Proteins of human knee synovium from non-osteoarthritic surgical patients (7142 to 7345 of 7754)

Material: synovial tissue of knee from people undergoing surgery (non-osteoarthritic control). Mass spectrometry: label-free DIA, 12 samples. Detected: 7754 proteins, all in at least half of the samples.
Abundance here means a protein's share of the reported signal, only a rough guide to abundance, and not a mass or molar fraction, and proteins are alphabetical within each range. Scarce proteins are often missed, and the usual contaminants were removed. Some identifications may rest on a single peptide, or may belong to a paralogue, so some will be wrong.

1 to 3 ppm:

| gene | accession | protein name |
| --- | --- | --- |
| AATF | Q9NY61 | Protein AATF |
| ABHD4 | Q8TB40 | (Lyso)-N-acylphosphatidylethanolamine lipase |
| ACBD6 | Q9BR61 | Acyl-CoA-binding domain-containing protein 6 |
| ACVRL1 | P37023 | Activin receptor type-1-like |
| ADAMTS5 | Q9UNA0 | A disintegrin and metalloproteinase with thrombospondin motifs 5 |
| ADAP1 | O75689 | Arf-GAP with dual PH domain-containing protein 1 |
| ADCK5 | Q3MIX3 | Uncharacterized aarF domain-containing protein kinase 5 |
| ADGRL1 | O94910 | Adhesion G protein-coupled receptor L1 |
| AFAP1 | Q8N556 | Actin filament-associated protein 1 |
| AFF4 | Q9UHB7 | AF4/FMR2 family member 4 |
| AFTPH | Q6ULP2 | Aftiphilin |
| ALS2 | Q96Q42 | Alsin |
| AMACR | Q9UHK6 | Alpha-methylacyl-CoA racemase |
| ANO8 | Q9HCE9 | Anoctamin-8 |
| AOC1 | P19801 | Diamine oxidase [copper-containing] |
| AP5B1 | Q2VPB7 | AP-5 complex subunit beta-1 |
| APTX | Q7Z2E3 | Aprataxin |
| ARFRP1 | Q13795 | ADP-ribosylation factor-related protein 1 |
| ARHGAP23 | Q9P227 | Rho GTPase-activating protein 23 |
| ARHGEF15 | O94989 | Rho guanine nucleotide exchange factor 15 |
| ARL10 | Q8N8L6 | ADP-ribosylation factor-like protein 10 |
| ARMCX6 | Q7L4S7 | Protein ARMCX6 |
| ATP11A | P98196 | Phospholipid-transporting ATPase IH |
| AVEN | Q9NQS1 | Cell death regulator Aven |
| BET1L | Q9NYM9 | BET1-like protein |
| BOC | Q9BWV1 | Brother of CDO |
| BPTF | Q12830 | Nucleosome-remodeling factor subunit BPTF |
| C19orf25 | Q9UFG5 | UPF0449 protein C19orf25 |
| CABIN1 | Q9Y6J0 | Calcineurin-binding protein cabin-1 |
| CADPS2 | Q86UW7 | Calcium-dependent secretion activator 2 |
| CEP112 | Q8N8E3 | Centrosomal protein of 112 kDa |
| CEP44 | Q9C0F1 | Centrosomal protein of 44 kDa |
| CEP97 | Q8IW35 | Centrosomal protein of 97 kDa |
| CHSY3 | Q70JA7 | Chondroitin sulfate synthase 3 |
| CLEC16A | Q2KHT3 | Protein CLEC16A |
| CLUAP1 | Q96AJ1 | Clusterin-associated protein 1 |
| COIL | P38432 | Coilin |
| COX4I2 | Q96KJ9 | Cytochrome c oxidase subunit 4 isoform 2, mitochondrial |
| CPEB2/CPEB3 | Q7Z5Q1 | Cytoplasmic polyadenylation element-binding protein 2 |
| CTU1 | Q7Z7A3 | Cytoplasmic tRNA 2-thiolation protein 1 |
| CTU2 | Q2VPK5 | Cytoplasmic tRNA 2-thiolation protein 2 |
| CXCL16 | Q9H2A7 | C-X-C motif chemokine 16 |
| CYP4V2 | Q6ZWL3 | Cytochrome P450 4V2 |
| DENND6A | Q8IWF6 | Protein DENND6A |
| DGKQ | P52824 | Diacylglycerol kinase theta |
| DHRSX | Q8N5I4 | Polyprenol dehydrogenase |
| DLG3 | Q92796 | Disks large homolog 3 |
| DNAAF1 | Q8NEP3 | Dynein axonemal assembly factor 1 |
| DNAJB12 | Q9NXW2 | DnaJ homolog subfamily B member 12 |
| DOP1A | Q5JWR5 | Protein DOP1A |
| DPYSL4 | O14531 | Dihydropyrimidinase-related protein 4 |
| ECD | O95905 | Protein ecdysoneless homolog |
| ELOA | Q14241 | Elongin-A |
| ELP6 | Q0PNE2 | Elongator complex protein 6 |
| EVI5L | Q96CN4 | EVI5-like protein |
| EXOC3L2 | Q2M3D2 | Exocyst complex component 3-like protein 2 |
| FAM118B | Q9BPY3 | Protein FAM118B |
| FBXL4 | Q9UKA2 | F-box/LRR-repeat protein 4 |
| FBXO45 | P0C2W1 | F-box/SPRY domain-containing protein 1 |
| FBXW8 | Q8N3Y1 | F-box/WD repeat-containing protein 8 |
| FDX2 | Q6P4F2 | Ferredoxin-2, mitochondrial |
| FHIP2B | Q86V87 | FHF complex subunit HOOK-interacting protein 2B |
| GABPB1 | Q06547 | GA-binding protein subunit beta-1 |
| GAP43 | P17677 | Neuromodulin |
| GEMIN6 | Q8WXD5 | Gem-associated protein 6 |
| GFAP | P14136 | Glial fibrillary acidic protein |
| GLRX5 | Q86SX6 | Glutaredoxin-related protein 5, mitochondrial |
| GMEB2 | Q9UKD1 | Glucocorticoid modulatory element-binding protein 2 |
| GNPTAB | Q3T906 | N-acetylglucosamine-1-phosphotransferase subunits alpha/beta |
| GP1BA | P07359 | Platelet glycoprotein Ib alpha chain |
| GPATCH1 | Q9BRR8 | G patch domain-containing protein 1 |
| GTDC1 | Q4AE62 | tRNA-queuosine alpha-mannosyltransferase |
| GTF2E1 | P29083 | General transcription factor IIE subunit 1 |
| HAUS5 | O94927 | HAUS augmin-like complex subunit 5 |
| HCFC2 | Q9Y5Z7 | Host cell factor 2 |
| HDAC8 | Q9BY41 | Histone deacetylase 8 |
| HEATR6 | Q6AI08 | HEAT repeat-containing protein 6 |
| HIRIP3 | Q9BW71 | HIRA-interacting protein 3 |
| HOOK2 | Q96ED9 | Protein Hook homolog 2 |
| HPS6 | Q86YV9 | BLOC-2 complex member HPS6 |
| HSPBAP1 | Q96EW2 | HSPB1-associated protein 1 |
| IFRD2 | Q12894 | Interferon-related developmental regulator 2 |
| IGHV4-38-2 | P0DP08 | Immunoglobulin heavy variable 4-38-2 |
| IGLV3-1 | P01715 | Immunoglobulin lambda variable 3-1 |
| KAT2B | Q92831 | Histone acetyltransferase KAT2B |
| KBTBD6 | Q86V97 | Kelch repeat and BTB domain-containing protein 6 |
| KDM1B | Q8NB78 | Lysine-specific histone demethylase 2 |
| KLHDC4 | Q8TBB5 | Kelch domain-containing protein 4 |
| KPNA2 | P52292 | Importin subunit alpha-1 |
| KYAT1 | Q16773 | Kynurenine--oxoglutarate transaminase 1 |
| LIG1 | P18858 | DNA ligase 1 |
| LILRA1 | O75019 | Leukocyte immunoglobulin-like receptor subfamily A member 1 |
| LYRM4 | Q9HD34 | LYR motif-containing protein 4 |
| MAGED1 | Q9Y5V3 | Melanoma-associated antigen D1 |
| MAP3K3 | Q99759 | Mitogen-activated protein kinase kinase kinase 3 |
| MAP7 | Q14244 | Ensconsin |
| MBNL2 | Q5VZF2 | Muscleblind-like protein 2 |
| Mgu | P10746 | Uroporphyrinogen-III synthase |
| MIF4GD | A9UHW6 | MIF4G domain-containing protein |
| MINDY2 | Q8NBR6 | Ubiquitin carboxyl-terminal hydrolase MINDY-2 |
| MKNK1 | Q9BUB5 | MAP kinase-interacting serine/threonine-protein kinase 1 |
| MLIP | Q5VWP3 | Muscular LMNA-interacting protein |
| MMTAG2 | Q9BU76 | Multiple myeloma tumor-associated protein 2 |
| MR1 | Q95460 | Major histocompatibility complex class I-related protein 1 |
| MTHFSD | Q2M296 | Methenyltetrahydrofolate synthase domain-containing protein |
| MUC1 | P15941 | Mucin-1 |
| NACC1 | Q96RE7 | Nucleus accumbens-associated protein 1 |
| NAT14 | Q8WUY8 | Probable N-acetyltransferase 14 |
| NEDD1 | Q8NHV4 | Protein NEDD1 |
| NFATC4 | Q14934 | Nuclear factor of activated T-cells, cytoplasmic 4 |
| NFKBIA | P25963 | NF-kappa-B inhibitor alpha |
| NHSL3 | Q9P206 | NHS-like protein 3 |
| NOP16 | Q9Y3C1 | Nucleolar protein 16 |
| NOSIP | Q9Y314 | Nitric oxide synthase-interacting protein |
| OASL | Q15646 | 2'-5'-oligoadenylate synthase-like protein |
| OSBPL7 | Q9BZF2 | Oxysterol-binding protein-related protein 7 |
| OSCP1 | Q8WVF1 | Protein OSCP1 |
| PAPPA | Q13219 | Pappalysin-1 |
| PATZ1 | Q9HBE1 | POZ-, AT hook-, and zinc finger-containing protein 1 |
| PCF11 | O94913 | Pre-mRNA cleavage complex 2 protein Pcf11 |
| PDCD2L | Q9BRP1 | Programmed cell death protein 2-like |
| PICK1 | Q9NRD5 | PRKCA-binding protein |
| PIGR | P01833 | Polymeric immunoglobulin receptor |
| PLEKHG3 | A1L390 | Pleckstrin homology domain-containing family G member 3 |
| PLPP6 | Q8IY26 | Polyisoprenoid diphosphate/phosphate phosphohydrolase PLPP6 |
| PNPLA7 | Q6ZV29 | Patatin-like phospholipase domain-containing protein 7 |
| POLD3 | Q15054 | DNA polymerase delta subunit 3 |
| POLR2M | P0CAP2 | DNA-directed RNA polymerase II subunit GRINL1A |
| POLR3E | Q9NVU0 | DNA-directed RNA polymerase III subunit RPC5 |
| PPCDC | Q96CD2 | Phosphopantothenoylcysteine decarboxylase |
| PPFIBP2 | Q8ND30 | Liprin-beta-2 |
| PPHLN1 | Q8NEY8 | Periphilin-1 |
| PPIL2 | Q13356 | RING-type E3 ubiquitin-protein ligase PPIL2 |
| PPIP5K1 | Q6PFW1 | Inositol hexakisphosphate and diphosphoinositol-pentakisphosphate kinase 1 |
| PRKCI | P41743 | Protein kinase C iota type |
| PRKD1 | Q15139 | Serine/threonine-protein kinase D1 |
| PTAR1 | Q7Z6K3 | Protein prenyltransferase alpha subunit repeat-containing protein 1 |
| PTPN13 | Q12923 | Tyrosine-protein phosphatase non-receptor type 13 |
| QRSL1 | Q9H0R6 | Glutamyl-tRNA(Gln) amidotransferase subunit A, mitochondrial |
| RAB3A | P20336 | Ras-related protein Rab-3A |
| RASA2 | Q15283 | Ras GTPase-activating protein 2 |
| RASAL2 | Q9UJF2 | Ras GTPase-activating protein nGAP |
| RBM27 | Q9P2N5 | RNA-binding protein 27 |
| RFTN2 | Q52LD8 | Raftlin-2 |
| RNF181 | Q9P0P0 | E3 ubiquitin-protein ligase RNF181 |
| RPP25 | Q9BUL9 | Ribonuclease P protein subunit p25 |
| RPP40 | O75818 | Ribonuclease P protein subunit p40 |
| RPS6KB2 | Q9UBS0 | Ribosomal protein S6 kinase beta-2 |
| RPUSD2 | Q8IZ73 | Pseudouridylate synthase RPUSD2 |
| RSF1 | Q96T23 | Remodeling and spacing factor 1 |
| SCAF1 | Q9H7N4 | Splicing factor, arginine/serine-rich 19 |
| SDAD1 | Q9NVU7 | Protein SDA1 homolog |
| SEC14L1 | Q92503 | SEC14-like protein 1 |
| SFSWAP | Q12872 | Splicing factor, suppressor of white-apricot homolog |
| SH2D4A | Q9H788 | SH2 domain-containing protein 4A |
| SH3BP5 | O60239 | SH3 domain-binding protein 5 |
| SIGLEC9 | Q9Y336 | Sialic acid-binding Ig-like lectin 9 |
| SLC25A44 | Q96H78 | Solute carrier family 25 member 44 |
| SLC35A2 | P78381 | UDP-galactose translocator |
| SLC35D1 | Q9NTN3 | Nucleotide sugar transporter SLC35D1 |
| SLC5A3 | P53794 | Sodium/myo-inositol cotransporter |
| SMCR8 | Q8TEV9 | Guanine nucleotide exchange protein SMCR8 |
| SMG5 | Q9UPR3 | Nonsense-mediated mRNA decay factor SMG5 |
| SMIM14 | Q96QK8 | Small integral membrane protein 14 |
| SMIM20 | Q8N5G0 | Small integral membrane protein 20 |
| SOX9 | P48436 | Transcription factor SOX-9 |
| SPEN | Q96T58 | Msx2-interacting protein |
| SPHK1 | Q9NYA1 | Sphingosine kinase 1 |
| ST14 | Q9Y5Y6 | Suppressor of tumorigenicity 14 protein |
| STARD5 | Q9NSY2 | StAR-related lipid transfer protein 5 |
| STAU2 | Q9NUL3 | Double-stranded RNA-binding protein Staufen homolog 2 |
| STEEP1 | Q9H5V9 | STING ER exit protein |
| STK16 | O75716 | Serine/threonine-protein kinase 16 |
| STRADA | Q7RTN6 | STE20-related kinase adapter protein alpha |
| SYAP1 | Q96A49 | Synapse-associated protein 1 |
| SYDE1 | Q6ZW31 | Rho GTPase-activating protein SYDE1 |
| SZT2 | Q5T011 | KICSTOR complex protein SZT2 |
| TAF4 | O00268 | Transcription initiation factor TFIID subunit 4 |
| TANGO6 | Q9C0B7 | Transport and Golgi organization protein 6 homolog |
| TATDN3 | Q17R31 | Deoxyribonuclease TATDN3 |
| TECPR1 | Q7Z6L1 | Tectonin beta-propeller repeat-containing protein 1 |
| TENT5A | Q96IP4 | Terminal nucleotidyltransferase 5A |
| TICAM2 | Q86XR7 | TIR domain-containing adapter molecule 2 |
| TLCD2 | A6NGC4 | TLC domain-containing protein 2 |
| TLR6 | Q9Y2C9 | Toll-like receptor 6 |
| TMEM131 | Q92545 | Transmembrane protein 131 |
| TMEM186 | Q96B77 | Transmembrane protein 186 |
| TMEM218 | A2RU14 | Transmembrane protein 218 |
| TOX4 | O94842 | TOX high mobility group box family member 4 |
| TRPM4 | Q8TD43 | Transient receptor potential cation channel subfamily M member 4 |
| TUBG2 | Q9NRH3 | Tubulin gamma-2 chain |
| TUBGCP5 | Q96RT8 | Gamma-tubulin complex component 5 |
| TUT1 | Q9H6E5 | Speckle targeted PIP5K1A-regulated poly(A) polymerase |
| TXNRD3 | Q86VQ6 | Thioredoxin reductase 3 |
| UPRT | Q96BW1 | Uracil phosphoribosyltransferase homolog |
| WDR46 | O15213 | WD repeat-containing protein 46 |
| WHR1 | P49842 | Winged helix repair factor 1 |
| YPEL5 | P62699 | Protein yippee-like 5 |
| ZBTB7A | O95365 | Zinc finger and BTB domain-containing protein 7A |
| ZC3H14 | Q6PJT7 | Zinc finger CCCH domain-containing protein 14 |
| ZFYVE26 | Q68DK2 | Zinc finger FYVE domain-containing protein 26 |
| ZNF362 | Q5T0B9 | Zinc finger protein 362 |
| ZNF428 | Q96B54 | Zinc finger protein 428 |
| ZNF512B | Q96KM6 | Zinc finger protein 512B |